## NASP (Nuclear autoantigenic sperm protein), Equus caballus

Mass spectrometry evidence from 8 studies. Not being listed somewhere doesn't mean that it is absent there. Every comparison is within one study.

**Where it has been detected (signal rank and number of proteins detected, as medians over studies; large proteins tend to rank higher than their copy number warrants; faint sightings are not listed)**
• left ventricle | #100 of 2700 (1 study)
• articular cartilage | #130 of 3000 (1 study)
• myofibroblasts | #200 of 3200 (1 study)
• dental pulp | #210 of 880 (1 study)
• endometrium | #340 of 2000 (1 study)
• superficial digital flexor tendon | #520 of 4600 (1 study)
• common digital extensor tendon | #490 of 3800 (1 study)
• deep digital flexor tendon | #560 of 3900 (1 study)
• left atrium | #490 of 2500 (1 study)
• right atrium | #3000 of 4800 (1 study)